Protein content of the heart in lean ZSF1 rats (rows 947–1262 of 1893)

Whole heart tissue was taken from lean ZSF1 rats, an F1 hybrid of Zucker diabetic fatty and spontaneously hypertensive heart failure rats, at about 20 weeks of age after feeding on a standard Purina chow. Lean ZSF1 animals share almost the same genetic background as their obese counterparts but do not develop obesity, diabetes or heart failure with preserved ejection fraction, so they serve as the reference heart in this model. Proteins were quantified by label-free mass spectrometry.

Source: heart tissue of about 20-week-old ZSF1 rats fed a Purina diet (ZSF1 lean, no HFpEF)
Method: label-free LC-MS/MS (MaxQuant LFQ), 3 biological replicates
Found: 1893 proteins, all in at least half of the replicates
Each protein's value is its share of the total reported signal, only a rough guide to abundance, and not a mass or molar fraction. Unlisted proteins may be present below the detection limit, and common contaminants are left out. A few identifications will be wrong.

Col4a2 [F1M6Q3]: 44 ppm; Rpl11 [P62914]: 44 ppm; Ywhab [P35213]: 44 ppm; Ctsb [P00787]: 44 ppm; Htra2 [B0BNB9]: 44 ppm; Mavs [Q66HG9]: 44 ppm; Dnm2 [P39052]: 44 ppm; Tmem143 [A0A0G2K513]: 43 ppm; Popdc1 [Q3BCU4]: 43 ppm; Syncrip [Q7TP47]: 43 ppm; Svil [F1M155]: 43 ppm; A0A0G2K477: 43 ppm; Uqcrh [Q5M9I5]: 43 ppm; Ganab [D3ZAN3]: 43 ppm; Nadk2 [Q1HCL7]: 43 ppm; Tecrl [D4A1Y9]: 43 ppm; Supv3l1 [Q5EBA1]: 43 ppm; Flot2 [Q9Z2S9]: 43 ppm; Nap1l4 [Q5U2Z3]: 43 ppm; Copa [G3V6T1]: 43 ppm; Ppp1r12a [Q10728]: 43 ppm; Atad3a [Q3KRE0]: 42 ppm; Rps27 [Q71TY3]: 42 ppm; Mylk [A0A0G2K0Q7]: 42 ppm; Txlnb [A0A0G2K2T1]: 42 ppm; Pdk4 [O54937]: 42 ppm.
Czib [Q498R7]: 42 ppm; Fis1 [P84817]: 42 ppm; Armt1 [Q6AYT5]: 42 ppm; Dpysl3 [Q62952]: 42 ppm; Hspb3 [Q9QZ58]: 42 ppm; Cox7c [P80432]: 42 ppm; Rplp2 [P02401]: 42 ppm; Aqp1 [P29975]: 41 ppm; Rpl7 [P05426]: 41 ppm; Msra [Q923M1]: 41 ppm; Rrbp1 [F1M853]: 41 ppm; Rala [P63322]: 41 ppm; Actbl2 [D3ZRN3]: 41 ppm; Csrp1 [P47875]: 41 ppm; Tardbp [I6L9G6]: 41 ppm; Hnrnpab [Q9QX80]: 41 ppm; Timm21 [Q5U2X7]: 41 ppm; Eloc [P83941]: 41 ppm; Xpnpep1 [O54975]: 40 ppm; Ppm1a [P20650]: 40 ppm; Serpina4 [Q5M8C3]: 40 ppm; Impa2 [Q8CIN7]: 40 ppm; Tagln2 [Q5XFX0]: 40 ppm; Crk [Q63768]: 40 ppm; Hdlbp [Q9Z1A6]: 40 ppm; Rdx [E9PT65]: 40 ppm.
Lrpap1 [Q99068]: 40 ppm, found in 2 of 3; Rab2a [P05712]: 40 ppm; Thop1 [P24155]: 39 ppm; Tacc2 [A0A0G2K598]: 39 ppm, found in 2 of 3; Psmb7 [Q9JHW0]: 39 ppm; Dnajb4 [Q5XIP0]: 39 ppm; Tubb2a [P85108]: 39 ppm; Rpl12 [P23358]: 39 ppm; Dnajc11 [B1WBY5]: 39 ppm; Lactb2 [Q561R9]: 39 ppm; Eif3c [B5DFC8]: 39 ppm; Pyroxd2 [Q68FT3]: 39 ppm; Lpl [Q06000]: 39 ppm; Abhd14b [Q6DGG1]: 39 ppm; Asah1 [Q6P7S1]: 39 ppm; Srsf3 [Q0ZFS8]: 39 ppm; Hba-a3 [Q63910]: 39 ppm; RT1-Aw2 [P15978]: 39 ppm; Fundc2 [D3ZAQ0]: 39 ppm; Rpl32 [P62912]: 39 ppm; Vtn [Q3KR94]: 38 ppm; Rab1A [Q6NYB7]: 38 ppm; Ssbp1 [P28042]: 38 ppm; Wars1 [Q6P7B0]: 38 ppm; Glod4 [Q5I0D1]: 38 ppm; Lancl1 [Q9QX69]: 38 ppm.
Rab7a [P09527]: 38 ppm; Septin8 [B0BNF1]: 38 ppm; Prpsap2 [O08618]: 38 ppm; Ndufb6 [D3ZZ21]: 38 ppm; Cygb [Q921A4]: 38 ppm; Cpt1a [P32198]: 38 ppm; Gpx3 [P23764]: 38 ppm; Ufd1 [Q9ES53]: 38 ppm; Hp1bp3 [Q6P747]: 38 ppm; Gnb2/Gnb4 [P54313]: 38 ppm; Upp1 [Q499V1]: 38 ppm; Arl8b [Q66HA6]: 37 ppm; Slc12a7 [Q5RK27]: 37 ppm; Gmps [Q4V7C6]: 37 ppm; Osbp [D4A9D8]: 37 ppm; Endog [Q3V5X8]: 37 ppm; Smtn [D4ABA5]: 37 ppm; Cpq [Q6IRK9]: 37 ppm; Ptbp1 [Q00438]: 37 ppm; Ndufb1 [P0DN35]: 36 ppm; Blmh [P70645]: 36 ppm; Fxr1 [Q5XI81]: 36 ppm; Actr1a [P85515]: 36 ppm; Plpbp [D3ZCA0]: 36 ppm; Arl6ip5 [Q9ES40]: 36 ppm; Gsr [P70619]: 36 ppm.
Myo18a [D3ZFD0]: 36 ppm; Nt5e [P21588]: 36 ppm; Clip1 [A0A0G2K681]: 36 ppm; Dst [D3ZC56]: 36 ppm, found in 2 of 3; Gja1 [P08050]: 36 ppm, found in 2 of 3; Ank3 [O70511]: 36 ppm; Usp14 [Q5U2N2]: 35 ppm; Epb41 [A0A0G2KAK2]: 35 ppm; Bckdk [Q00972]: 35 ppm; Slc25a22 [A0A0G2K5L2]: 35 ppm; Plaa [P54319]: 35 ppm; Cul5 [Q9JJ31]: 35 ppm; Cndp2 [Q6Q0N1]: 35 ppm; Pepd [Q5I0D7]: 35 ppm; Aamdc [D3ZZQ4]: 34 ppm; Tmx4 [G3V912]: 34 ppm; Atp6v1b2 [P62815]: 34 ppm; Tmem38a [A6ZIQ8]: 34 ppm; Farsb [Q68FT7]: 34 ppm; Rpl30 [P62890]: 34 ppm; Add1 [Q63028]: 34 ppm; Them4 [Q566R0]: 34 ppm; Psmc6 [G3V6W6]: 33 ppm; Hars1 [Q4QQV4]: 33 ppm; Gnb3 [P52287]: 33 ppm; Akr1a1 [P51635]: 33 ppm.
Pank4 [Q923S8]: 33 ppm; Tecr [Q64232]: 33 ppm; Rras2 [Q5BJU0]: 33 ppm; F13a1 [G3V811]: 33 ppm; Mif [P30904]: 33 ppm; Slc2a4 [P19357]: 33 ppm; Capns1 [Q64537]: 33 ppm; Psmd7 [D4AEH3]: 33 ppm; Uchl3 [Q91Y78]: 33 ppm; Snx2 [B2RYP4]: 33 ppm; Elob [P62870]: 33 ppm; Lamp1 [P14562]: 32 ppm; Snd1 [Q66X93]: 32 ppm; Capg [Q6AYC4]: 32 ppm; Cbr4 [Q7TS56]: 32 ppm; Pdia4 [P38659]: 32 ppm; Gnas [P63095]: 32 ppm; Psmc3 [Q63569]: 32 ppm; Sar1a [Q6AY18]: 32 ppm; Ankrd1 [Q8R560]: 32 ppm; Mcee [D4A197]: 32 ppm; Ap2b1 [P62944]: 32 ppm; Grsf1 [A0A0G2JTY6]: 31 ppm; Mapre2 [Q3B8Q0]: 31 ppm; Nceh1 [B2GV54]: 31 ppm; Ppm1f [Q9WVR7]: 31 ppm.
Psme2 [Q63798]: 31 ppm; Abcf1 [Q6MG08]: 31 ppm; Pdia6 [Q63081]: 31 ppm; Set [Q63945]: 31 ppm; Taco1 [B2RYT9]: 31 ppm; Smc1b [D3ZE73]: 31 ppm; Tubb6 [Q4QQV0]: 31 ppm, found in 2 of 3; Obsl1 [D3ZZ80]: 30 ppm, found in 2 of 3; Cpne3 [D3ZLA3]: 30 ppm; Afg1l [Q32PX9]: 30 ppm; Alad [P06214]: 30 ppm; Nol3 [Q62881]: 30 ppm; Ig gamma-2C chain C region (P20762): 30 ppm; Rpn2 [P25235]: 30 ppm; Isoc1 [Q6I7R3]: 30 ppm; Fech [D3ZBM3]: 30 ppm; Eno2 [P07323]: 30 ppm; Por [P00388]: 30 ppm; Gpd2 [P35571]: 30 ppm; Mgll [Q8R431]: 30 ppm; Calu [O35783]: 30 ppm; Caprin1 [Q5M9G3]: 30 ppm; Psmd11 [F1LMZ8]: 30 ppm; Eif3h [Q6P9U8]: 30 ppm; Apoa1 [P04639]: 30 ppm; Rpl23 [P62832]: 30 ppm.
Vat1 [Q3MIE4]: 30 ppm; Synj2bp [Q9WVJ4]: 30 ppm; Rab5b [A1L1J8]: 29 ppm; Eif3i [B0BNA7]: 29 ppm; Inhca [A0A0G2K896]: 29 ppm; Ank1 [D3Z9Z0]: 29 ppm; Tmlhe [Q91ZW6]: 29 ppm; Tgfbi [D4A8G5]: 29 ppm; Fbln5 [Q9WVH8]: 29 ppm; Rpl19 [P84100]: 29 ppm; Klhl31 [D3ZLT6]: 29 ppm; Psmd5 [G3V8G2]: 29 ppm; Ppp5c [P53042]: 29 ppm; Psmd4 [O88321]: 29 ppm; Ahsa1 [B0BN63]: 29 ppm; Aarsd1 [Q5XI97]: 28 ppm; Upf1 [A0A0U1RS25]: 28 ppm; Gpx4 [P36970]: 28 ppm; Lmcd1 [Q6AYF2]: 28 ppm; Epm2aip1 [F1M471]: 28 ppm; Rpl13 [P41123]: 28 ppm; Hbs1l [Q6AXM7]: 28 ppm; Uso1 [P41542]: 28 ppm; Pfkp [P47860]: 28 ppm; Ndufaf1 [F1LWG4]: 28 ppm; Palld [P0C5E3]: 28 ppm.
Eif3j [A0JPM9]: 28 ppm; Pitpna [P16446]: 28 ppm; Ecpas [F1M446]: 28 ppm; Bphl [Q3B8N9]: 28 ppm; Nploc4 [Q9ES54]: 28 ppm; Rab21 [Q6AXT5]: 28 ppm; Acp1 [P41498]: 27 ppm; Oxa1l [D3ZRH1]: 27 ppm; Ddah2 [Q6MG60]: 27 ppm; Nudt19 [Q6AYD9]: 27 ppm; Ap2a1 [D3ZUY8]: 27 ppm; Dbnl [Q9JHL4]: 27 ppm; Papln [D3ZD40]: 27 ppm, found in 2 of 3; Zyx [D4A7U1]: 27 ppm; Plcd1 [G3V9D1]: 27 ppm; Matr3 [P43244]: 27 ppm; Gcsh [Q5I0P2]: 27 ppm; Atpaf1 [D3ZY50]: 27 ppm; Ube2v1 [D3ZFY8]: 26 ppm; Nt5c2 [D3ZMY7]: 26 ppm; Cttn [Q66HL2]: 26 ppm; Gsk3b [P18266]: 26 ppm; Copb2 [O35142]: 26 ppm; Abcd3 [P16970]: 26 ppm; Mtch1 [B0BN30]: 26 ppm; Acot7 [Q64559]: 26 ppm.
Ndufv3 [G3V644]: 26 ppm; Plin2 [F6QBA3]: 26 ppm; Tmem11 [B0BN86]: 26 ppm; Iars1 [F1LS86]: 26 ppm; Xpo1 [Q80U96]: 26 ppm; Dbi [P11030]: 26 ppm; Gk [Q63060]: 26 ppm; Fhit [Q9JIX3]: 25 ppm; Myzap [Q5EB94]: 25 ppm; Gpt [P25409]: 25 ppm; Eea1 [F1LUA1]: 25 ppm; Parp1 [P27008]: 25 ppm; F2 [P18292]: 25 ppm; Cryl1 [Q811X6]: 25 ppm; Tbrg4 [Q5M9G9]: 25 ppm; Cars2 [B2GV57]: 25 ppm; Asmtl [D4AA35]: 25 ppm; Col18a1 [F1LR02]: 25 ppm; Farsa [Q505J8]: 25 ppm; A0A0G2JSQ4: 25 ppm; Stat1 [F1M9D6]: 25 ppm; Ddx5 [Q6AYI1]: 25 ppm; Acy1a [Q6AYS7]: 25 ppm; Nmt1 [Q8K1Q0]: 25 ppm; Hspb8 [Q9EPX0]: 24 ppm; Cacna2d1 [P54290]: 24 ppm.
Slc8a1 [Q01728]: 24 ppm; Thbs1 [A0A0G2JV24]: 24 ppm; Clpx [Q5U2U0]: 24 ppm; Paics [P51583]: 24 ppm; Dip2c [D3ZZB0]: 24 ppm; Ywhaq [P68255]: 24 ppm; Prkcsh [B1WC34]: 24 ppm; Mrps5 [D3ZYT2]: 24 ppm; Tmpo [Q62733]: 24 ppm; Srsf2 [Q6PDU1]: 24 ppm; Prep [O70196]: 24 ppm; Lactb [D3ZFJ6]: 24 ppm; Napa [P54921]: 24 ppm; Etf1 [Q5U2Q7]: 23 ppm; Fus [Q5PQK2]: 23 ppm; Hint2 [D4AB01]: 23 ppm; S100a6 [P05964]: 23 ppm; Bdh2 [D4A1J4]: 23 ppm; Naxd [D4AAT7]: 23 ppm; Clpb [Q9WTT2]: 23 ppm; Ube2n [Q9EQX9]: 23 ppm; Pacsin3 [G3V9N7]: 23 ppm; Dync1li1 [Q9QXU8]: 23 ppm; Arhgdib [Q5M860]: 23 ppm; Aspn [Q5XIH1]: 23 ppm; Rpl17 [P24049]: 23 ppm.
Impdh2 [E9PU28]: 23 ppm; Cast [P27321]: 22 ppm; Dpp3 [O55096]: 22 ppm; Spg7 [Q7TT47]: 22 ppm; Trnt1 [Q4VBH2]: 22 ppm; Hsph1 [Q66HA8]: 22 ppm; Comt [P22734]: 22 ppm; Get3 [G3V9T7]: 22 ppm; Ndufaf3 [O08776]: 22 ppm; Pgm2 [F7FLB2]: 22 ppm; Trim25 [D4A9N5]: 22 ppm; Itih2 [D3ZFH5]: 22 ppm; Cmpk1 [Q4KM73]: 22 ppm; Apeh [P13676]: 22 ppm; Uqcc1 [Q32Q54]: 22 ppm; Pyruvate kinase (A0A0G2JVG3): 22 ppm; Aldh3a2 [P30839]: 22 ppm; Ivns1abp [A0A0G2K427]: 22 ppm; Hccs [D3ZL85]: 22 ppm; Rps17 [P04644]: 22 ppm; Eif3g [Q5RK09]: 22 ppm; Cpped1 [Q66H71]: 21 ppm; Carhsp1 [Q9WU49]: 21 ppm; Mecp2 [Q00566]: 21 ppm; Ddx6 [D3ZD73]: 21 ppm; Prph [P21807]: 21 ppm.
Acaa1a/Acaa1b [P21775]: 21 ppm; Nudc [Q63525]: 21 ppm; Sh3glb1 [Q6AYE2]: 21 ppm; Rpl23a [P62752]: 21 ppm.